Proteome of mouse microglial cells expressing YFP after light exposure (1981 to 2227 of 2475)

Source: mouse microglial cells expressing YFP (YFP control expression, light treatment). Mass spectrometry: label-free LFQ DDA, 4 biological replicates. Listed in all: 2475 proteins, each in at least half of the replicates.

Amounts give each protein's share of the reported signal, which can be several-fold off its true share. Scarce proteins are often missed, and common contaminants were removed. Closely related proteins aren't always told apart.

rank,symbol,protein,share (ppm),detected in
1981,Srfbp1,Serum response factor-binding protein 1,52,2/4
1982,Gns,N-acetylglucosamine-6-sulfatase,52,4/4
1983,Ptpn11,Tyrosine-protein phosphatase non-receptor type 11,51,4/4
1984,Memo1,Protein MEMO1,51,4/4
1985,Tex30,Testis-expressed protein 30,51,4/4
1986,Tomm34,Mitochondrial import receptor subunit TOM34,51,4/4
1987,Abraxas2,BRISC complex subunit Abraxas 2,51,3/4
1988,Cmss1,Protein CMSS1,51,4/4
1989,Aldh16a1,Aldehyde dehydrogenase family 16 member A1,51,4/4
1990,Scyl2,SCY1-like protein 2,51,4/4
1991,Pnpla7,Patatin-like phospholipase domain-containing protein 7,51,3/4
1992,Eral1,"GTPase Era, mitochondrial",51,2/4
1993,Odr4,Protein odr-4 homolog,51,4/4
1994,Mfn1,Mitofusin-1,51,3/4
1995,Parp2,Poly [ADP-ribose] polymerase 2,51,4/4
1996,Maip1,"m-AAA protease-interacting protein 1, mitochondrial",51,3/4
1997,Ncoa5,Nuclear receptor coactivator 5,50,3/4
1998,Ddx50,ATP-dependent RNA helicase DDX50,50,4/4
1999,Amdhd2,N-acetylglucosamine-6-phosphate deacetylase,50,4/4
2000,Mrpl35,Large ribosomal subunit protein bL35m,50,4/4
2001,Nrde2,Nuclear exosome regulator NRDE2,50,4/4
2002,Tpd52,Tumor protein D52,50,4/4
2003,Mrpl9,Large ribosomal subunit protein bL9m,50,3/4
2004,Suz12,Polycomb protein Suz12,50,4/4
2005,Acy1,Aminoacylase-1,50,4/4
2006,Mrps11,Small ribosomal subunit protein uS11m,50,3/4
2007,Wdr7,WD repeat-containing protein 7,50,4/4
2008,Exosc4,Exosome complex component RRP41,50,4/4
2009,Phpt1,14 kDa phosphohistidine phosphatase,50,4/4
2010,Dnmt3a,DNA (cytosine-5)-methyltransferase 3A,50,4/4
2011,Znf326,DBIRD complex subunit ZNF326,50,3/4
2012,Pcyt1a/Pcyt1b,Choline-phosphate cytidylyltransferase A,50,3/4
2013,Clasp1,CLIP-associating protein 1,50,3/4
2014,Gabpa,GA-binding protein alpha chain,50,4/4
2015,Casp8,Caspase-8,50,4/4
2016,Trappc3,Trafficking protein particle complex subunit 3,49,3/4
2017,Ccdc137,Coiled-coil domain-containing protein 137,49,4/4
2018,Myo9b,Unconventional myosin-IXb,49,2/4
2019,Rabl6,Rab-like protein 6,49,3/4
2020,Mrpl20,Large ribosomal subunit protein bL20m,49,4/4
2021,Pdia5,Protein disulfide-isomerase A5,49,3/4
2022,Rhog,Rho-related GTP-binding protein RhoG,49,4/4
2023,Faim,Fas apoptotic inhibitory molecule 1,49,4/4
2024,Flot1,Flotillin-1,49,3/4
2025,Snrpa1,U2 small nuclear ribonucleoprotein A',49,3/4
2026,Vps18,Vacuolar protein sorting-associated protein 18 homolog,49,4/4
2027,Fubp1,Far upstream element-binding protein 1,49,4/4
2028,Nup43,Nucleoporin Nup43,49,4/4
2029,Ppil4,Peptidyl-prolyl cis-trans isomerase-like 4,49,3/4
2030,Dock11,Dedicator of cytokinesis protein 11,49,4/4
2031,Rap2b,Ras-related protein Rap-2b,48,4/4
2032,Nup210,Nuclear pore membrane glycoprotein 210,48,4/4
2033,Selenbp1/Selenbp2,Methanethiol oxidase,48,4/4
2034,Gmpr,GMP reductase 1,48,3/4
2035,Oxnad1,Oxidoreductase NAD-binding domain-containing protein 1,48,4/4
2036,Tjp2,Tight junction protein 2,48,4/4
2037,Arrb1,Beta-arrestin-1,48,3/4
2038,Mrpl24,Large ribosomal subunit protein uL24m,48,4/4
2039,Acsl3,Fatty acid CoA ligase Acsl3,48,4/4
2040,Ostf1,Osteoclast-stimulating factor 1,47,3/4
2041,Exosc1,Exosome complex component CSL4,47,4/4
2042,Gclc,Glutamate--cysteine ligase catalytic subunit,47,4/4
2043,Capns1,Calpain small subunit 1,47,4/4
2044,Gmip,GEM-interacting protein,47,3/4
2045,Csnk1a1,Casein kinase I isoform alpha,47,4/4
2046,Kif11,Kinesin-like protein KIF11,47,3/4
2047,Ociad1,OCIA domain-containing protein 1,47,4/4
2048,Herc4,Probable E3 ubiquitin-protein ligase HERC4,47,4/4
2049,Dcps,m7GpppX diphosphatase,47,4/4
2050,Cd2ap,CD2-associated protein,47,4/4
2051,Tbcd,Tubulin-specific chaperone D,46,4/4
2052,Ube2q1,Ubiquitin-conjugating enzyme E2 Q1,46,3/4
2053,Mtarc2,Mitochondrial amidoxime reducing component 2,46,3/4
2054,Cd28,T-cell-specific surface glycoprotein CD28,46,4/4
2055,Sec24a,Protein transport protein Sec24A,46,3/4
2056,Ampd3,AMP deaminase 3,46,4/4
2057,Slu7,Pre-mRNA-splicing factor SLU7,46,2/4
2058,Etfdh,"Electron transfer flavoprotein-ubiquinone oxidoreductase, mitochondrial",46,4/4
2059,Ctnnd1,Catenin delta-1,46,4/4
2060,Snrpa,U1 small nuclear ribonucleoprotein A,46,3/4
2061,Mrpl1,Large ribosomal subunit protein uL1m,46,3/4
2062,H6pd,GDH/6PGL endoplasmic bifunctional protein,45,3/4
2063,Sar1a,Small COPII coat GTPase SAR1A,45,3/4
2064,Apbb1ip,Amyloid beta A4 precursor protein-binding family B member 1-interacting protein,45,3/4
2065,Prkaa1,5'-AMP-activated protein kinase catalytic subunit alpha-1,45,4/4
2066,Srpk2,SRSF protein kinase 2,45,3/4
2067,Cyb5a,Cytochrome b5,45,4/4
2068,Diaph1,Protein diaphanous homolog 1,45,3/4
2069,Fmnl3,Formin-like protein 3,45,3/4
2070,Myadm,Myeloid-associated differentiation marker,45,2/4
2071,Dbr1,Lariat debranching enzyme,45,4/4
2072,Flot2,Flotillin-2,45,3/4
2073,Supt6h,Transcription elongation factor SPT6,44,4/4
2074,Cdc42bpb,Serine/threonine-protein kinase MRCK beta,44,4/4
2075,Trmt1,tRNA (guanine(26)-N(2))-dimethyltransferase,44,4/4
2076,Arap1,"Arf-GAP with Rho-GAP domain, ANK repeat and PH domain-containing protein 1",44,4/4
2077,Vps16,Vacuolar protein sorting-associated protein 16 homolog,44,3/4
2078,Hsd17b8,(3R)-3-hydroxyacyl-CoA dehydrogenase,44,3/4
2079,Scpep1,Retinoid-inducible serine carboxypeptidase,44,3/4
2080,Toe1,Target of EGR1 protein 1,44,3/4
2081,Ppp1r7,Protein phosphatase 1 regulatory subunit 7,44,4/4
2082,Eef1akmt1,EEF1A lysine methyltransferase 1,44,3/4
2083,Znf512,Zinc finger protein 512,44,4/4
2084,Trmt1l,tRNA (guanine(27)-N(2))-dimethyltransferase,44,4/4
2085,Sf3a3,Splicing factor 3A subunit 3,44,4/4
2086,Ncbp3,Nuclear cap-binding protein subunit 3,43,3/4
2087,Ogt,UDP-N-acetylglucosamine--peptide N-acetylglucosaminyltransferase 110 kDa subunit,43,3/4
2088,Chd1,Chromodomain-helicase-DNA-binding protein 1,43,4/4
2089,Atg3,Ubiquitin-like-conjugating enzyme ATG3,43,4/4
2090,Rps6ka5,Ribosomal protein S6 kinase alpha-5,43,3/4
2091,Pofut1,GDP-fucose protein O-fucosyltransferase 1,43,2/4
2092,Pigk,GPI-anchor transamidase,43,4/4
2093,Gtf2i,General transcription factor II-I,43,2/4
2094,Thoc1,THO complex subunit 1,43,3/4
2095,Npepl1,Probable aminopeptidase NPEPL1,43,2/4
2096,Timm50,Mitochondrial import inner membrane translocase subunit TIM50,43,4/4
2097,Ttc33,Tetratricopeptide repeat protein 33,43,3/4
2098,Ube2o,(E3-independent) E2 ubiquitin-conjugating enzyme UBE2O,43,4/4
2099,Pkn1,Serine/threonine-protein kinase N1,43,4/4
2100,Fbxo22,F-box only protein 22,43,3/4
2101,Ckb,Creatine kinase B-type,43,3/4
2102,Smarcc1,SWI/SNF complex subunit SMARCC1,43,3/4
2103,Dock7,Dedicator of cytokinesis protein 7,42,4/4
2104,Hip1,Huntingtin-interacting protein 1,42,3/4
2105,Psme4,Proteasome activator complex subunit 4,42,3/4
2106,Rap1gds1,Rap1 GTPase-GDP dissociation stimulator 1,42,4/4
2107,Strn,Striatin,42,4/4
2108,Man2a1,Alpha-mannosidase 2,42,4/4
2109,B4galnt1,"Beta-1,4 N-acetylgalactosaminyltransferase 1",42,3/4
2110,Riok2,Serine/threonine-protein kinase RIO2,42,3/4
2111,Vps45,Vacuolar protein sorting-associated protein 45,42,4/4
2112,Map4k1,Mitogen-activated protein kinase kinase kinase kinase 1,42,4/4
2113,Lsp1,Lymphocyte-specific protein 1,42,3/4
2114,Atp5f1d,"ATP synthase F(1) complex subunit delta, mitochondrial",42,2/4
2115,Cpne1,Copine-1,42,3/4
2116,Acap2,"Arf-GAP with coiled-coil, ANK repeat and PH domain-containing protein 2",42,3/4
2117,Hmgcs1,"Hydroxymethylglutaryl-CoA synthase, cytoplasmic",41,4/4
2118,Slc30a7,Zinc transporter 7,41,4/4
2119,Dera,Deoxyribose-phosphate aldolase,41,4/4
2120,Nkap,NF-kappa-B-activating protein,41,3/4
2121,Coro7,Coronin-7,41,3/4
2122,Smarcad1,SWI/SNF-related matrix-associated actin-dependent regulator of chromatin subfamily A containing DEAD/H box 1,41,4/4
2123,Nudt21,Cleavage and polyadenylation specificity factor subunit 5,41,4/4
2124,Tpm4,Tropomyosin alpha-4 chain,41,4/4
2125,Lrrc47,Leucine-rich repeat-containing protein 47,41,4/4
2126,Tmtc3,Protein O-mannosyl-transferase TMTC3,41,4/4
2127,Mccc1,"Methylcrotonoyl-CoA carboxylase subunit alpha, mitochondrial",41,4/4
2128,Gsk3b,Glycogen synthase kinase-3 beta,41,2/4
2129,Vasp,Vasodilator-stimulated phosphoprotein,40,4/4
2130,Me2,"NAD-dependent malic enzyme, mitochondrial",40,4/4
2131,Phip,PH-interacting protein,40,4/4
2132,Polr2a,DNA-directed RNA polymerase II subunit RPB1,40,4/4
2133,Mgat2,"Alpha-1,6-mannosyl-glycoprotein 2-beta-N-acetylglucosaminyltransferase",40,2/4
2134,Pde12,"2',5'-phosphodiesterase 12",40,3/4
2135,Rel,Proto-oncogene c-Rel,40,3/4
2136,Tor2a,Torsin-2A,40,4/4
2137,Arfip1,Arfaptin-1,40,2/4
2138,Cpsf1,Cleavage and polyadenylation specificity factor subunit 1,40,4/4
2139,Ago2,Protein argonaute-2,40,4/4
2140,Prune1,Exopolyphosphatase PRUNE1,40,4/4
2141,Adam10,Disintegrin and metalloproteinase domain-containing protein 10,40,4/4
2142,Spns1,Protein spinster homolog 1,40,3/4
2143,Ccdc43,Coiled-coil domain-containing protein 43,39,2/4
2144,Zng1,Zinc-regulated GTPase metalloprotein activator 1,39,4/4
2145,Csnk1d/Csnk1e,Casein kinase I isoform delta,39,4/4
2146,Gstz1,Maleylacetoacetate isomerase,39,3/4
2147,Vrk2,Serine/threonine-protein kinase VRK2,39,3/4
2148,LRWD1,Leucine-rich repeat and WD repeat-containing protein 1,39,4/4
2149,Gvin1,Interferon-induced very large GTPase 1,39,3/4
2150,Arhgap45,Rho GTPase-activating protein 45,39,4/4
2151,Chd1l,Chromodomain-helicase-DNA-binding protein 1-like,39,4/4
2152,Lrrc40,Leucine-rich repeat-containing protein 40,39,4/4
2153,Mcl1,Induced myeloid leukemia cell differentiation protein Mcl-1 homolog,39,2/4
2154,Rab5b,Ras-related protein Rab-5B,39,2/4
2155,Birc6,Dual E2 ubiquitin-conjugating enzyme/E3 ubiquitin-protein ligase BIRC6,39,4/4
2156,Stk24/Stk25/Stk26,Serine/threonine-protein kinase 24,39,4/4
2157,Xpo4,Exportin-4,39,3/4
2158,Dpf2,Zinc finger protein ubi-d4,39,3/4
2159,Dpp9,Dipeptidyl peptidase 9,39,4/4
2160,Sdhb,"Succinate dehydrogenase [ubiquinone] iron-sulfur subunit, mitochondrial",38,4/4
2161,Bin2,Bridging integrator 2,38,3/4
2162,Nmral1,NmrA-like family domain-containing protein 1,38,3/4
2163,Aldh1l2,Mitochondrial 10-formyltetrahydrofolate dehydrogenase,38,4/4
2164,Pgm3,Phosphoacetylglucosamine mutase,38,4/4
2165,Gtf3c4,General transcription factor 3C polypeptide 4,38,3/4
2166,Pik3r4,Phosphoinositide 3-kinase regulatory subunit 4,38,4/4
2167,Xrn1,5'-3' exoribonuclease 1,38,4/4
2168,Oga,Protein O-GlcNAcase,38,3/4
2169,Mettl13,eEF1A lysine and N-terminal methyltransferase,38,4/4
2170,Snw1,SNW domain-containing protein 1,38,4/4
2171,Snx1,Sorting nexin-1,38,2/4
2172,RTRAF,"RNA transcription, translation and transport factor protein",37,3/4
2173,Xab2,Pre-mRNA-splicing factor SYF1,37,3/4
2174,Asb6,Ankyrin repeat and SOCS box protein 6,37,4/4
2175,Rcn2,Reticulocalbin-2,37,3/4
2176,Cpd,Carboxypeptidase D,37,3/4
2177,Mtpap,"Poly(A) RNA polymerase, mitochondrial",37,4/4
2178,Upf2,Regulator of nonsense transcripts 2,37,3/4
2179,Hsd17b7,3-keto-steroid reductase/17-beta-hydroxysteroid dehydrogenase 7,37,4/4
2180,Gramd1b,Protein Aster-B,37,3/4
2181,Hnrnpdl,Heterogeneous nuclear ribonucleoprotein D-like,37,3/4
2182,Exoc8,Exocyst complex component 8,37,2/4
2183,Acot2,"Acyl-coenzyme A thioesterase 2, mitochondrial",37,3/4
2184,Ppp2r5e,Serine/threonine-protein phosphatase 2A 56 kDa regulatory subunit epsilon isoform,37,4/4
2185,Abhd12,Lysophosphatidylserine lipase ABHD12,37,4/4
2186,Rbm5,RNA-binding protein 5,37,4/4
2187,Hnrnpul1,Heterogeneous nuclear ribonucleoprotein U-like protein 1,37,3/4
2188,Nt5c3a,Cytosolic 5'-nucleotidase 3A,36,4/4
2189,Vamp4,Vesicle-associated membrane protein 4,36,3/4
2190,Ncaph,Condensin complex subunit 2,36,4/4
2191,Mat2b,Methionine adenosyltransferase 2 subunit beta,36,4/4
2192,Tlr2,Toll-like receptor 2,36,4/4
2193,Qtrt2,Queuine tRNA-ribosyltransferase accessory subunit 2,36,3/4
2194,Ptpmt1,Phosphatidylglycerophosphatase and protein-tyrosine phosphatase 1,36,3/4
2195,Chd2,Chromodomain-helicase-DNA-binding protein 2,36,4/4
2196,Glo1,Lactoylglutathione lyase,36,4/4
2197,Pnkp,Bifunctional polynucleotide phosphatase/kinase,35,3/4
2198,Scp2,Sterol carrier protein 2,35,3/4
2199,Cyp27a1,"Sterol 26-hydroxylase, mitochondrial",35,4/4
2200,Wnk1,Serine/threonine-protein kinase WNK1,35,4/4
2201,Aurka,Aurora kinase A,35,3/4
2202,Plgrkt,Plasminogen receptor (KT),35,3/4
2203,Wdhd1,WD repeat and HMG-box DNA-binding protein 1,35,3/4
2204,Vps36,Vacuolar protein-sorting-associated protein 36,35,3/4
2205,Rbbp5,Retinoblastoma-binding protein 5,35,3/4
2206,Hs2st1,Heparan sulfate 2-O-sulfotransferase 1,35,4/4
2207,Klc1,Kinesin light chain 1,35,3/4
2208,Sfxn3,Sideroflexin-3,35,2/4
2209,Aldh3b1,Aldehyde dehydrogenase family 3 member B1,35,4/4
2210,Dnajb6,DnaJ homolog subfamily B member 6,34,2/4
2211,Cnot9,CCR4-NOT transcription complex subunit 9,34,4/4
2212,Cdipt,CDP-diacylglycerol--inositol 3-phosphatidyltransferase,34,2/4
2213,Smpd4,Sphingomyelin phosphodiesterase 4,34,3/4
2214,Mrpl10,Large ribosomal subunit protein uL10m,34,3/4
2215,Bcs1l,Mitochondrial chaperone BCS1,34,4/4
2216,Map7d1,MAP7 domain-containing protein 1,34,3/4
2217,Pcid2,PCI domain-containing protein 2,34,4/4
2218,Prmt3,Protein arginine N-methyltransferase 3,34,4/4
2219,Pecr,Peroxisomal trans-2-enoyl-CoA reductase,34,2/4
2220,Flad1,FAD synthase,34,3/4
2221,Pafah2,"Platelet-activating factor acetylhydrolase 2, cytoplasmic",34,3/4
2222,Espl1,Separin,34,3/4
2223,Vps33a,Vacuolar protein sorting-associated protein 33A,34,4/4
2224,Saal1,Protein SAAL1,34,4/4
2225,Phax,Phosphorylated adapter RNA export protein,33,3/4
2226,Snx3,Sorting nexin-3,33,3/4
2227,Psen1,Presenilin-1,33,3/4